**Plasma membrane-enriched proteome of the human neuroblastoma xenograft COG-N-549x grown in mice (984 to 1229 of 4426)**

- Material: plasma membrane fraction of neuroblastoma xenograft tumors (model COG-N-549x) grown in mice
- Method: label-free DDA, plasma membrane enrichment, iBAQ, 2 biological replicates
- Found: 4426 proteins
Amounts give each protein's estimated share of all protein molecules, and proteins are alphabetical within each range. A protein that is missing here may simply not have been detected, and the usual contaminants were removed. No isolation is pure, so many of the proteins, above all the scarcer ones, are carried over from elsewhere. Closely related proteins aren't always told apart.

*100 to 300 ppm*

| Gene name | Name | Annotated in |
| --- | --- | --- |
| ALDOC | Fructose-bisphosphate aldolase C |  |
| BLVRA | Biliverdin reductase A | cytoplasm and cytosol |
| CASQ1 | Calsequestrin-1 | endoplasmic reticulum and sarcoplasmic reticulum |
| CDK1 | Cyclin-dependent kinase 1 | nucleus and cytoplasm |
| CLNS1A | Methylosome subunit pICln | cytoplasm and cytosol |
| CORO1C | Coronin-1C | cell membrane and cell projection |
| EIF2S3 | Eukaryotic translation initiation factor 2 subunit 3 | cytoplasm and cytosol |
| FEN1 | Flap endonuclease 1 | nucleus and nucleolus |
| HM13 | Signal peptide peptidase | endoplasmic reticulum and membrane |
| HMGA1 | High mobility group protein HMG-I/HMG-Y | nucleus and chromosome |
| IGF2 | Insulin-like growth factor 2 | secreted |
| LANCL1 | Glutathione S-transferase LANCL1 | cytoplasm and cell membrane |
| LSM2 | U6 snRNA-associated Sm-like protein LSm2 | nucleus |
| MAT2A | S-adenosylmethionine synthase isoform type-2 |  |
| MOGS | Mannosyl-oligosaccharide glucosidase | endoplasmic reticulum |
| PPME1 | Protein phosphatase methylesterase 1 |  |
| PSMB6 | Proteasome subunit beta type-6 | cytoplasm and nucleus |
| RAP2B | Ras-related protein Rap-2b | recycling endosome membrane |
| RCN1 | Reticulocalbin-1 | endoplasmic reticulum |
| RSPRY1 | RING finger and SPRY domain-containing protein 1 | secreted |
| SFPQ | Splicing factor, proline- and glutamine-rich | nucleus and cytoplasm |
| SLC1A4 | Neutral amino acid transporter A | membrane and melanosome |
| SLC25A22 | Mitochondrial glutamate carrier 1 | mitochondrion |
| SLC29A1 | Equilibrative nucleoside transporter 1 | basolateral cell membrane and apical cell membrane |
| SLC39A10 | Zinc transporter ZIP10 | cell membrane and apical cell membrane |
| SRP54 | Signal recognition particle subunit SRP54 | nucleus and cytoplasm |
| SYNCRIP | Heterogeneous nuclear ribonucleoprotein Q | cytoplasm and microsome |
| TLN2 | Talin-2 | cytoplasm and cell junction |
| TM9SF3 | Transmembrane 9 superfamily member 3 | membrane |
| TOMM40 | Mitochondrial import receptor subunit TOM40 homolog | mitochondrion |

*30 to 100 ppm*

| Gene name | Description | Annotated in |
| --- | --- | --- |
| AARS1 | Alanine--tRNA ligase, cytoplasmic | cytoplasm and nucleus |
| ABCE1 | ATP-binding cassette sub-family E member 1 | cytoplasm and mitochondrion |
| ABRACL | Costars family protein ABRACL |  |
| ADD1 | Alpha-adducin | cytoplasm and cytoskeleton |
| ADRM1 | Proteasomal ubiquitin receptor ADRM1 | cytoplasm and nucleus |
| ADSS2 | Adenylosuccinate synthetase isozyme 2 | cytoplasm and mitochondrion |
| AGPAT1 | 1-acyl-sn-glycerol-3-phosphate acyltransferase alpha | endoplasmic reticulum |
| AGPS | Alkyldihydroxyacetonephosphate synthase, peroxisomal | peroxisome |
| AHCYL1 | S-adenosylhomocysteine hydrolase-like protein 1 | endoplasmic reticulum and cytoplasm |
| AKAP12 | A-kinase anchor protein 12 | cytoplasm and cell cortex |
| AP1M1 | AP-1 complex subunit mu-1 | Golgi and cytoplasmic vesicle |
| ARCN1 | Coatomer subunit delta | cytoplasm and Golgi |
| ARL1 | ADP-ribosylation factor-like protein 1 | Golgi and membrane |
| ARL15 | ADP-ribosylation factor-like protein 15 |  |
| ARPC5 | Actin-related protein 2/3 complex subunit 5 | cytoplasm and cytoskeleton |
| ATAD1 | Outer mitochondrial transmembrane helix translocase | mitochondrion and peroxisome |
| ATL2 | Atlastin-2 | endoplasmic reticulum |
| ATP11A | Phospholipid-transporting ATPase IH | cell membrane and early endosome |
| ATP13A1 | Endoplasmic reticulum transmembrane helix translocase | endoplasmic reticulum |
| ATP6V0C | V-type proton ATPase 16 kDa proteolipid subunit c | cytoplasmic vesicle and clathrin-coated vesicle membrane |
| ATP6V1G2 | V-type proton ATPase subunit G 2 | melanosome and cytoplasmic vesicle |
| BCAT1 | Branched-chain-amino-acid aminotransferase, cytosolic | cytoplasm |
| BID | BH3-interacting domain death agonist | cytoplasm and mitochondrion |
| BPGM | Bisphosphoglycerate mutase |  |
| BRK1 | Protein BRICK1 | cytoplasm and cytoskeleton |
| CADM3 | Cell adhesion molecule 3 | cell membrane and cell junction |
| CAMKV | CaM kinase-like vesicle-associated protein | cell membrane and cytoplasmic vesicle membrane |
| CAPN5 | Calpain-5 |  |
| CARHSP1 | Calcium-regulated heat-stable protein 1 | cytoplasm and p-body |
| CBR1 | Carbonyl reductase [NADPH] 1 | cytoplasm |
| CCAR2 | Cell cycle and apoptosis regulator protein 2 | nucleus and cytoplasm |
| CD276 | CD276 antigen | membrane |
| CDS2 | Phosphatidate cytidylyltransferase 2 | endoplasmic reticulum |
| CIRBP | Cold-inducible RNA-binding protein | nucleus and nucleoplasm |
| CLIC4 | Chloride intracellular channel protein 4 | cytoplasm and cytoskeleton |
| CLINT1 | Clathrin interactor 1 | cytoplasm and perinuclear region |
| CLPTM1L | Lipid scramblase CLPTM1L | endoplasmic reticulum |
| CLU | Clusterin | secreted and cytoplasm |
| CNN3 | Calponin-3 |  |
| CNNM3 | Metal transporter CNNM3 | cell membrane |
| COPB2 | Coatomer subunit beta' | cytoplasm and cytosol |
| COPE | Coatomer subunit epsilon | cytoplasm and Golgi |
| COPG1 | Coatomer subunit gamma-1 | cytoplasm and Golgi |
| COPS2 | COP9 signalosome complex subunit 2 | cytoplasm and nucleus |
| COX17 | Cytochrome c oxidase copper chaperone | mitochondrion and cytoplasm |
| COX5A | Cytochrome c oxidase subunit 5A, mitochondrial | mitochondrion |
| CPE | Carboxypeptidase E | cytoplasmic vesicle and secretory vesicle |
| CSNK2B | Casein kinase II subunit beta | nucleus |
| CTBP1 | C-terminal-binding protein 1 | cytoplasm and nucleus |
| CTPS1 | CTP synthase 1 | cytoplasm and cytosol |
| CXADR | Coxsackievirus and adenovirus receptor | cell membrane and basolateral cell membrane |
| DDX19A | ATP-dependent RNA helicase DDX19A | cytoplasm and nucleus |
| DDX39A | ATP-dependent RNA helicase DDX39A | nucleus and cytoplasm |
| DHX9 | ATP-dependent RNA helicase A | nucleus and nucleoplasm |
| DNAJA2 | DnaJ homolog subfamily A member 2 | membrane |
| DNM1 | Dynamin-1 | cell membrane and membrane |
| DUSP3 | Dual specificity protein phosphatase 3 | nucleus and cytoplasm |
| DUT | Deoxyuridine 5'-triphosphate nucleotidohydrolase, mitochondrial | nucleus and mitochondrion |
| DYNC1LI1 | Cytoplasmic dynein 1 light intermediate chain 1 | cytoplasm and chromosome |
| EFNA5 | Ephrin-A5 | cell membrane and membrane |
| EIF3B | Eukaryotic translation initiation factor 3 subunit B | cytoplasm and stress granule |
| EIF3F | Eukaryotic translation initiation factor 3 subunit F | cytoplasm |
| EIF3H | Eukaryotic translation initiation factor 3 subunit H | cytoplasm |
| EIF3K | Eukaryotic translation initiation factor 3 subunit K | nucleus and cytoplasm |
| EIF3L | Eukaryotic translation initiation factor 3 subunit L | cytoplasm |
| EIF3M | Eukaryotic translation initiation factor 3 subunit M | cytoplasm |
| EIF4A3 | Eukaryotic initiation factor 4A-III | nucleus and cytoplasm |
| EIF4EBP1 | Eukaryotic translation initiation factor 4E-binding protein 1 | cytoplasm and nucleus |
| EMC2 | ER membrane protein complex subunit 2 | endoplasmic reticulum |
| EPHB2 | Ephrin type-B receptor 2 | cell membrane and cell projection |
| EPRS1 | Bifunctional glutamate/proline--tRNA ligase | cytoplasm and cytosol |
| FARP1 | FERM, ARHGEF and pleckstrin domain-containing protein 1 | cell membrane and synapse |
| FDPS | Farnesyl pyrophosphate synthase | cytoplasm |
| FGG | Fibrinogen gamma chain | secreted |
| GAA | Lysosomal alpha-glucosidase | lysosome |
| GABARAP/GABARAPL1 | Gamma-aminobutyric acid receptor-associated protein | cytoplasmic vesicle and autophagosome membrane |
| GARS1 | Glycine--tRNA ligase | cytoplasm and cell projection |
| GGCT | Gamma-glutamylcyclotransferase |  |
| GNA14 | Guanine nucleotide-binding protein subunit alpha-14 |  |
| GORASP2 | Golgi reassembly-stacking protein 2 | Golgi and endoplasmic reticulum |
| GPS1 | COP9 signalosome complex subunit 1 | cytoplasm and nucleus |
| GPX1 | Glutathione peroxidase 1 | cytoplasm and mitochondrion |
| H1-3 | Histone H1.3 | nucleus and chromosome |
| HADHA | Trifunctional enzyme subunit alpha, mitochondrial | mitochondrion |
| HADHB | Trifunctional enzyme subunit beta, mitochondrial | mitochondrion and endoplasmic reticulum |
| HIKESHI | Protein Hikeshi | cytoplasm and cytosol |
| HMGB3 | High mobility group protein B3 | nucleus and chromosome |
| HNRNPL | Heterogeneous nuclear ribonucleoprotein L | nucleus and nucleoplasm |
| IARS1 | Isoleucine--tRNA ligase, cytoplasmic | cytoplasm and cytosol |
| IDH1 | Isocitrate dehydrogenase [NADP] cytoplasmic | cytoplasm and cytosol |
| IDH2 | Isocitrate dehydrogenase [NADP], mitochondrial | mitochondrion |
| IGF2R | Cation-independent mannose-6-phosphate receptor | Golgi and endosome membrane |
| IGSF21 | Immunoglobulin superfamily member 21 | postsynaptic cell membrane |
| ILF3 | Interleukin enhancer-binding factor 3 | nucleus and nucleolus |
| IMPA1 | Inositol monophosphatase 1 | cytoplasm |
| IRGQ | Immunity-related GTPase family Q protein | lysosome and cytoplasmic vesicle |
| ITGB3 | Integrin beta-3 | cell membrane and cell projection |
| KIF21A | Kinesin-like protein KIF21A | cytoplasm and cytoskeleton |
| KIF5C | Kinesin heavy chain isoform 5C | cytoplasm and cytoskeleton |
| KLC1 | Kinesin light chain 1 | cell projection and growth cone |
| KPNA3 | Importin subunit alpha-4 | cytoplasm and nucleus |
| LIN7C | Protein lin-7 homolog C | cell membrane and basolateral cell membrane |
| LMNB1 | Lamin-B1 | nucleus |
| LPCAT1 | Lysophosphatidylcholine acyltransferase 1 | endoplasmic reticulum and Golgi |
| LSM5 | U6 snRNA-associated Sm-like protein LSm5 | nucleus |
| MAP2K1 | Dual specificity mitogen-activated protein kinase kinase 1 | cytoplasm and cytoskeleton |
| MAPK1 | Mitogen-activated protein kinase 1 | cytoplasm and cytoskeleton |
| MARS1 | Methionine--tRNA ligase, cytoplasmic | cytoplasm and cytosol |
| MBLAC2 | Acyl-coenzyme A thioesterase MBLAC2 | endoplasmic reticulum and cell membrane |
| MBP | Myelin basic protein | myelin membrane and nucleus |
| MCFD2 | Multiple coagulation factor deficiency protein 2 | endoplasmic reticulum and Golgi |
| MICOS13 | MICOS complex subunit MIC13 | mitochondrion |
| MYL1 | Myosin light chain 1/3, skeletal muscle isoform |  |
| MYO1C | Unconventional myosin-Ic | cytoplasm and nucleus |
| NAPG | Gamma-soluble NSF attachment protein | membrane and Golgi |
| NASP | Nuclear autoantigenic sperm protein | cytoplasm and nucleus |
| NCKAP1 | Nck-associated protein 1 | cell membrane and cell projection |
| NDUFA2 | NADH dehydrogenase [ubiquinone] 1 alpha subcomplex subunit 2 | mitochondrion |
| NDUFB1 | NADH dehydrogenase [ubiquinone] 1 beta subcomplex subunit 1 | mitochondrion |
| NDUFB4 | NADH dehydrogenase [ubiquinone] 1 beta subcomplex subunit 4 | mitochondrion |
| NDUFS2 | NADH dehydrogenase [ubiquinone] iron-sulfur protein 2, mitochondrial | mitochondrion |
| NDUFS6 | NADH dehydrogenase [ubiquinone] iron-sulfur protein 6, mitochondrial | mitochondrion |
| NNT | NAD(P) transhydrogenase, mitochondrial | mitochondrion |
| NPTN | Neuroplastin | cell membrane and postsynaptic density |
| NSDHL | Sterol-4-alpha-carboxylate 3-dehydrogenase, decarboxylating | endoplasmic reticulum and lipid droplet |
| NSFL1C | NSFL1 cofactor p47 | nucleus and Golgi |
| NT5DC2 | 5'-nucleotidase domain-containing protein 2 | cytoplasm |
| NTMT1 | N-terminal Xaa-Pro-Lys N-methyltransferase 1 | nucleus |
| PDCD10 | Programmed cell death protein 10 | cytoplasm and Golgi |
| PDCD5 | Programmed cell death protein 5 |  |
| PFKM | ATP-dependent 6-phosphofructokinase, muscle type | cytoplasm |
| PGAM5 | Serine/threonine-protein phosphatase PGAM5, mitochondrial | mitochondrion |
| PHPT1 | 14 kDa phosphohistidine phosphatase | cytoplasm |
| PICALM | Phosphatidylinositol-binding clathrin assembly protein | cell membrane and membrane |
| PIGU | GPI-anchor transamidase component PIGU | endoplasmic reticulum |
| PIN1 | Peptidyl-prolyl cis-trans isomerase NIMA-interacting 1 | nucleus and cytoplasm |
| PNP | Purine nucleoside phosphorylase | cytoplasm |
| POR | NADPH--cytochrome P450 reductase | endoplasmic reticulum |
| PPP1R7 | Protein phosphatase 1 regulatory subunit 7 | nucleus |
| PPP3CA | Protein phosphatase 3 catalytic subunit alpha | cytoplasm and cell membrane |
| PRDX4 | Peroxiredoxin-4 | cytoplasm and endoplasmic reticulum |
| PRKAB1 | 5'-AMP-activated protein kinase subunit beta-1 |  |
| PRKAG1 | 5'-AMP-activated protein kinase subunit gamma-1 |  |
| PRPSAP1 | Phosphoribosyl pyrophosphate synthase-associated protein 1 |  |
| PRXL2A | Peroxiredoxin-like 2A | cytoplasm and secreted |
| PSEN2 | Presenilin-2 | endoplasmic reticulum and Golgi |
| PSMD14 | 26S proteasome non-ATPase regulatory subunit 14 |  |
| PSMD3 | 26S proteasome non-ATPase regulatory subunit 3 |  |
| PSMD8 | 26S proteasome non-ATPase regulatory subunit 8 |  |
| PSME1 | Proteasome activator complex subunit 1 |  |
| PTPRF | Receptor-type tyrosine-protein phosphatase F | membrane |
| PVR | Poliovirus receptor | cell membrane and secreted |
| PYGB | Glycogen phosphorylase, brain form |  |
| RAB22A | Ras-related protein Rab-22A | endosome membrane and cell membrane |
| RAB23 | Ras-related protein Rab-23 | cell membrane and cytoplasm |
| RAB2B | Ras-related protein Rab-2B | cell membrane and endoplasmic reticulum |
| RAB39B | Ras-related protein Rab-39B | cell membrane and cytoplasmic vesicle membrane |
| RAE1 | mRNA export factor RAE1 | cytoplasm and nucleus |
| RANGAP1 | Ran GTPase-activating protein 1 | cytoplasm and nucleus |
| RBM3 | RNA-binding protein 3 | nucleus and cytoplasm |
| RCC2 | Protein RCC2 | nucleus and nucleolus |
| REEP5 | Receptor expression-enhancing protein 5 | endoplasmic reticulum and sarcoplasmic reticulum membrane |
| RPA2 | Replication protein A 32 kDa subunit | nucleus and pml body |
| RPA3 | Replication protein A 14 kDa subunit | nucleus |
| RPS10/RPS10P5 | Small ribosomal subunit protein eS10 | cytoplasm and nucleus |
| RPS21 | Small ribosomal subunit protein eS21 | cytoplasm and cytosol |
| RRM1 | Ribonucleoside-diphosphate reductase large subunit | cytoplasm |
| RTCB | RNA-splicing ligase RtcB homolog | nucleus and cytoplasm |
| RTRAF | RNA transcription, translation and transport factor protein | nucleus and cytoplasm |
| RUSF1 | RUS family member 1 | membrane |
| SAMM50 | Sorting and assembly machinery component 50 homolog | mitochondrion and cytoplasm |
| SARM1 | NAD(+) hydrolase SARM1 | cytoplasm and cell projection |
| SCRIB | Protein scribble homolog | cell membrane and cell junction |
| SEC24C | Protein transport protein Sec24C | cytoplasmic vesicle and copii-coated vesicle membrane |
| SEC31A | Protein transport protein Sec31A | cytoplasm and cytoplasmic vesicle |
| SEZ6L | Seizure 6-like protein | endoplasmic reticulum |
| SLC25A10 | Mitochondrial dicarboxylate carrier | mitochondrion |
| SLC39A6 | Zinc transporter ZIP6 | cell membrane and cell projection |
| SLC39A9 | Zinc transporter ZIP9 | Golgi and cell membrane |
| SLC4A8 | Electroneutral sodium bicarbonate exchanger 1 | apical cell membrane and basolateral cell membrane |
| SLC7A1 | High affinity cationic amino acid transporter 1 | cell membrane |
| SLC8A3 | Sodium/calcium exchanger 3 | cell membrane and perikaryon |
| SND1 | Staphylococcal nuclease domain-containing protein 1 | cytoplasm and nucleus |
| SNRPD1 | Small nuclear ribonucleoprotein Sm D1 | cytoplasm and cytosol |
| SNRPE | Small nuclear ribonucleoprotein E | cytoplasm and cytosol |
| SNX6 | Sorting nexin-6 | early endosome and early endosome membrane |
| SORT1 | Sortilin | Golgi and endosome membrane |
| SRI | Sorcin | cytoplasm and sarcoplasmic reticulum membrane |
| SSRP1 | FACT complex subunit SSRP1 | nucleus and nucleolus |
| STK39 | STE20/SPS1-related proline-alanine-rich protein kinase | cytoplasm and nucleus |
| STOM | Stomatin | cell membrane and cytoplasm |
| STX6 | Syntaxin-6 | Golgi and recycling endosome membrane |
| STXBP3 | Syntaxin-binding protein 3 | cytoplasm and cytosol |
| SV2A | Synaptic vesicle glycoprotein 2A | presynapse and cytoplasmic vesicle |
| SVIP | Small VCP/p97-interacting protein | membrane and smooth endoplasmic reticulum membrane |
| TARS1 | Threonine--tRNA ligase 1, cytoplasmic | cytoplasm |
| TAX1BP3 | Tax1-binding protein 3 | cytoplasm and nucleus |
| TBCB | Tubulin-folding cofactor B | cytoplasm and cytoskeleton |
| TENM3 | Teneurin-3 | cell membrane and cell projection |
| TKT | Transketolase |  |
| TMEM128 | Transmembrane protein 128 | membrane |
| TMEM167A | Protein kish-A | Golgi |
| TMEM43 | Transmembrane protein 43 | endoplasmic reticulum and nucleus |
| TP53I11 | Tumor protein p53-inducible protein 11 | membrane |
| TRIP13 | Pachytene checkpoint protein 2 homolog |  |
| TRMT112 | Multifunctional methyltransferase subunit TRM112-like protein | nucleus and nucleoplasm |
| TXNDC5 | Thioredoxin domain-containing protein 5 | endoplasmic reticulum |
| U2AF1 | Splicing factor U2AF 35 kDa subunit | nucleus |
| UFSP2 | Ufm1-specific protease 2 | endoplasmic reticulum and cytoplasm |
| UGP2 | UTP--glucose-1-phosphate uridylyltransferase | cytoplasm |
| UQCRQ | Cytochrome b-c1 complex subunit 8 | mitochondrion |
| VPS29 | Vacuolar protein sorting-associated protein 29 | cytoplasm and membrane |
| VPS37B | Vacuolar protein sorting-associated protein 37B | late endosome membrane |
| WDFY1 | WD repeat and FYVE domain-containing protein 1 | early endosome |
| YIF1B | Protein YIF1B | endoplasmic reticulum and Golgi |
| YLPM1 | YLP motif-containing protein 1 | nucleus |